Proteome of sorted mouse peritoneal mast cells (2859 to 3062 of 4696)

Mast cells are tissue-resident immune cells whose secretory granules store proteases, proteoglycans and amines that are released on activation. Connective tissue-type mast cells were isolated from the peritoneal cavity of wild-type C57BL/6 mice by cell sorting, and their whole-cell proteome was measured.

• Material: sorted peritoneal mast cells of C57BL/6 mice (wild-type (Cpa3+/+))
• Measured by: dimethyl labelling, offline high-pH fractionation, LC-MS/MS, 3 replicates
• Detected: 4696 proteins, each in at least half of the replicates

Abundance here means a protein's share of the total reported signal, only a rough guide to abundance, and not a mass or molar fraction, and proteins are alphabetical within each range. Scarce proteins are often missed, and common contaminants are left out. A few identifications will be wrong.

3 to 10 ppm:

| Symbol | Description |
| --- | --- |
| Aatf | Protein AATF |
| Abcc1 | Multidrug resistance-associated protein 1 |
| Abcc5 | ATP-binding cassette sub-family C member 5 |
| Abcf2 | ATP-binding cassette sub-family F member 2 |
| Abracl | Costars family protein ABRACL |
| Adam17 | Disintegrin and metalloproteinase domain-containing protein 17 |
| Akna | Microtubule organization protein AKNA |
| Als2 | Alsin |
| Ankle2 | Ankyrin repeat and LEM domain-containing protein 2 |
| Ap1s1 | AP-1 complex subunit sigma-1A |
| Araf | Serine/threonine-protein kinase A-Raf |
| Arhgef18 | Rho guanine nucleotide exchange factor 18 |
| Ash2l | Set1/Ash2 histone methyltransferase complex subunit ASH2 |
| Atg3 | Ubiquitin-like-conjugating enzyme ATG3 |
| Atn1 | Atrophin-1 |
| Auh | Methylglutaconyl-CoA hydratase, mitochondrial |
| Bckdhb | 2-oxoisovalerate dehydrogenase subunit beta, mitochondrial |
| Birc6 | Dual E2 ubiquitin-conjugating enzyme/E3 ubiquitin-protein ligase BIRC6 |
| Btf3 | Transcription factor BTF3 |
| Camk2g | Calcium/calmodulin-dependent protein kinase type II subunit gamma |
| Ccdc51 | Mitochondrial potassium channel |
| Ccs | Copper chaperone for superoxide dismutase |
| Cdc40 | Pre-mRNA-processing factor 17 |
| Cdc42bpb | Serine/threonine-protein kinase MRCK beta |
| Cfb | Complement factor B |
| Chchd6 | MICOS complex subunit Mic25 |
| Clns1a | Methylosome subunit pICln |
| Clpx | ATP-dependent clpX-like chaperone, mitochondrial |
| Cnot10 | CCR4-NOT transcription complex subunit 10 |
| Cnot2 | CCR4-NOT transcription complex subunit 2 |
| Cnst | Consortin |
| Cntrl | Centriolin |
| Cog3 | Conserved oligomeric Golgi complex subunit 3 |
| Commd2 | COMM domain-containing protein 2 |
| Commd4 | COMM domain-containing protein 4 |
| Coro2a | Coronin-2A |
| Crtap | Cartilage-associated protein |
| Cryzl2 | Quinone oxidoreductase-like protein 2 |
| Cytip | Cytohesin-interacting protein |
| Czib | CXXC motif containing zinc binding protein |
| Dcaf8 | DDB1- and CUL4-associated factor 8 |
| Dhx29 | ATP-dependent RNA helicase DHX29 |
| Dlg1 | Disks large homolog 1 |
| Dnah7a | Dynein axonemal heavy chain 7 |
| Dok1 | Docking protein 1 |
| Eif2b3 | Translation initiation factor eIF2B subunit gamma |
| Eif4g3 | Eukaryotic translation initiation factor 4 gamma 3 |
| Eipr1 | EARP and GARP complex-interacting protein 1 |
| Epx | Eosinophil peroxidase |
| Erlin1 | Erlin-1 |
| Exosc5 | Exosome complex component RRP46 |
| Exosc9 | Exosome complex component RRP45 |
| Fah | Fumarylacetoacetase |
| Fam114a2 | Protein FAM114A2 |
| Fam50a | Protein FAM50A |
| Far1 | Fatty acyl-CoA reductase 1 |
| Fgd2 | FYVE, RhoGEF and PH domain-containing protein 2 |
| Fhl3 | Four and a half LIM domains protein 3 |
| Gadd45gip1 | Large ribosomal subunit protein mL64 |
| Gatad2b | Transcriptional repressor p66-beta |
| Gmds | GDP-mannose 4,6 dehydratase |
| Gopc | Golgi-associated PDZ and coiled-coil motif-containing protein |
| Gosr1 | Golgi SNAP receptor complex member 1 |
| Guk1 | Guanylate kinase |
| H2-Ob | Histocompatibility 2, O region beta locus |
| Hacl1 | 2-hydroxyacyl-CoA lyase 1 |
| Hck | Tyrosine-protein kinase HCK |
| Hs2st1 | Heparan sulfate 2-O-sulfotransferase 1 |
| Hsd17b8 | (3R)-3-hydroxyacyl-CoA dehydrogenase |
| Hspa13 | Heat shock 70 kDa protein 13 |
| Idh3g | Isocitrate dehydrogenase [NAD] subunit gamma 1, mitochondrial |
| Ifi203 | Interferon activated gene 203 |
| Igf2r | Cation-independent mannose-6-phosphate receptor |
| Ighg1 | Ig gamma-1 chain C region secreted form |
| Ikbke | Inhibitor of nuclear factor kappa-B kinase subunit epsilon |
| Irf5 | Interferon regulatory factor 5 |
| Kdm1a | Lysine-specific histone demethylase 1A |
| Kiaa0513 | Uncharacterized protein KIAA0513 |
| Kif13b | Kinesin family member 13B |
| Lamb2 | Laminin subunit beta-2 |
| Lat2 | Linker for activation of T-cells family member 2 |
| Letmd1 | LETM1 domain-containing protein 1 |
| Lima1 | LIM domain and actin-binding protein 1 |
| Lpl | Lipoprotein lipase |
| Macrod1 | ADP-ribose glycohydrolase MACROD1 |
| Mad1l1 | Mitotic spindle assembly checkpoint protein MAD1 |
| Map4k1 | Mitogen-activated protein kinase kinase kinase kinase 1 |
| Mccc2 | Methylcrotonoyl-CoA carboxylase beta chain, mitochondrial |
| Mff | Mitochondrial fission factor |
| Micu1 | Calcium uptake protein 1, mitochondrial |
| Mios | GATOR2 complex protein MIOS |
| Mmut | Methylmalonyl-CoA mutase, mitochondrial |
| Mpdu1 | Mannose-P-dolichol utilization defect 1 protein |
| Mrgprb1 | Mas-related G-protein coupled receptor member B1 |
| Mrpl18 | Large ribosomal subunit protein uL18m |
| Mrpl58 | Large ribosomal subunit protein mL62 |
| Mrps27 | Small ribosomal subunit protein mS27 |
| Mrto4 | mRNA turnover protein 4 homolog |
| Myadm | Myeloid-associated differentiation marker |
| Ndufaf2 | NADH dehydrogenase [ubiquinone] 1 alpha subcomplex assembly factor 2 |
| Nemf | Ribosome quality control complex subunit NEMF |
| Nherf2 | Na(+)/H(+) exchange regulatory cofactor NHE-RF2 |
| Nmt1 | Glycylpeptide N-tetradecanoyltransferase 1 |
| Nt5e | 5'-nucleotidase |
| Numb | Protein numb homolog |
| Nup58 | Nucleoporin p58/p45 |
| Nup88 | Nuclear pore complex protein Nup88 |
| Odf2 | Outer dense fiber protein 2 |
| Osbpl11 | Oxysterol-binding protein-related protein 11 |
| P06330 | Ig heavy chain V region AC38 205.12 |
| P4ha1 | Prolyl 4-hydroxylase subunit alpha-1 |
| Pcnt | Pericentrin |
| Pdlim4 | PDZ and LIM domain protein 4 |
| Pf4 | Platelet factor 4 |
| Pgm2l1 | Glucose 1,6-bisphosphate synthase |
| Phax | Phosphorylated adapter RNA export protein |
| Pik3cg | Phosphatidylinositol 4,5-bisphosphate 3-kinase catalytic subunit gamma isoform |
| Pkig | cAMP-dependent protein kinase inhibitor gamma |
| Pla2g15 | Lysosomal phospholipase A and acyltransferase |
| Plcb3 | 1-phosphatidylinositol 4,5-bisphosphate phosphodiesterase beta-3 |
| Plekha2 | Pleckstrin homology domain-containing family A member 2 |
| Plod3 | Multifunctional procollagen lysine hydroxylase and glycosyltransferase LH3 |
| Pold3 | DNA polymerase delta subunit 3 |
| Pole3 | DNA polymerase epsilon subunit 3 |
| Polr2d | DNA-directed RNA polymerase II subunit RPB4 |
| Polr2h | DNA-directed RNA polymerases I, II, and III subunit RPABC3 |
| Pom121 | Nuclear envelope pore membrane protein POM 121 |
| Ppil4 | Peptidyl-prolyl cis-trans isomerase-like 4 |
| Ppl | Periplakin |
| Prkaa1 | 5'-AMP-activated protein kinase catalytic subunit alpha-1 |
| Prkar2b | cAMP-dependent protein kinase type II-beta regulatory subunit |
| Prpf38a | Pre-mRNA-splicing factor 38A |
| Prps2 | Ribose-phosphate pyrophosphokinase 2 |
| Q6PIU9 | Uncharacterized protein FLJ45252 homolog |
| Q9CRC3 | UPF0235 protein C15orf40 homolog |
| Rabgef1 | Rab5 GDP/GTP exchange factor |
| Rabl6 | Rab-like protein 6 |
| Rasal3 | RAS protein activator like-3 |
| Rasgrp2 | RAS guanyl-releasing protein 2 |
| Rbbp6 | E3 ubiquitin-protein ligase RBBP6 |
| Rbm27 | RNA-binding protein 27 |
| Rbm28 | RNA-binding protein 28 |
| Rbm6 | RNA binding motif protein 6 |
| Reep3 | Receptor expression-enhancing protein 3 |
| Rfc2 | Replication factor C subunit 2 |
| Rfk | Riboflavin kinase |
| Riok1 | Serine/threonine-protein kinase RIO1 |
| Rnf114 | E3 ubiquitin-protein ligase RNF114 |
| Rpia | Ribose-5-phosphate isomerase |
| Rps6ka4 | Ribosomal protein S6 kinase alpha-4 |
| Rrp12 | RRP12-like protein |
| Rsf1 | Remodeling and spacing factor 1 |
| Rwdd1 | RWD domain-containing protein 1 |
| Saa3 | Serum amyloid A-3 protein |
| Scaf11 | SR-related CTD-associated factor 11 |
| Sec24d | SEC24 homolog D, COPII coat complex component |
| Sephs1 | Selenide, water dikinase 1 |
| Sf3b4 | Splicing factor 3B subunit 4 |
| Sfxn2 | Sideroflexin-2 |
| Shmt1 | Serine hydroxymethyltransferase, cytosolic |
| Sigmar1 | Sigma non-opioid intracellular receptor 1 |
| Skic8 | Superkiller complex protein 8 |
| Slc16a3 | Monocarboxylate transporter 4 |
| Smap1 | Stromal membrane-associated protein 1 |
| Smpdl3a | Cyclic GMP-AMP phosphodiesterase SMPDL3A |
| Snx30 | Sorting nexin-30 |
| Spata17 | Spermatogenesis-associated protein 17 |
| Srbd1 | S1 RNA-binding domain-containing protein 1 |
| Srd5a3 | Polyprenal reductase |
| Srp19 | Signal recognition particle 19 kDa protein |
| Srsf11 | Serine and arginine-rich splicing factor 11 |
| Stk11ip | Serine/threonine-protein kinase 11-interacting protein |
| Stk38 | Serine/threonine-protein kinase 38 |
| Stx5 | Syntaxin-5 |
| Tbc1d15 | TBC1 domain family member 15 |
| Tbl2 | Transducin beta-like protein 2 |
| Tcn2 | Transcobalamin-2 |
| Tfe3/Mitf | Transcription factor E3 |
| Thumpd3 | tRNA (guanine(6)-N(2))-methyltransferase THUMP3 |
| Timm10 | Mitochondrial import inner membrane translocase subunit Tim10 |
| Timm8b | Mitochondrial import inner membrane translocase subunit Tim8 B |
| Tkfc | Triokinase/FMN cyclase |
| Tmem165 | Putative divalent cation/proton antiporter TMEM165 |
| Tmem201 | Transmembrane protein 201 |
| Tmem9b | Transmembrane protein 9B |
| Trappc5 | Trafficking protein particle complex subunit 5 |
| Trim14 | Tripartite motif-containing protein 14 |
| Triobp | TRIO and F-actin-binding protein |
| Tsc22d3 | TSC22 domain family protein 3 |
| Tut7 | Terminal uridylyltransferase 7 |
| Uba5 | Ubiquitin-like modifier-activating enzyme 5 |
| Ube2f/Ube2fb | NEDD8-conjugating enzyme UBE2F |
| Ube4b | Ubiquitin conjugation factor E4 B |
| Ubl4a | Ubiquitin-like protein 4A |
| Ubxn6 | UBX domain-containing protein 6 |
| Ufm1 | Ubiquitin-fold modifier 1 |
| Unk | RING finger protein unkempt homolog |
| Urb2 | URB2 ribosome biogenesis 2 homolog (S. cerevisiae) |
| Vta1 | Vacuolar protein sorting-associated protein VTA1 homolog |
| Washc4 | WASH complex subunit 4 |
| Wdr26 | WD repeat-containing protein 26 |
| Yeats4 | YEATS domain-containing protein 4 |
| Zc3h4 | Zinc finger CCCH domain-containing protein 4 |
| Zfand6 | AN1-type zinc finger protein 6 |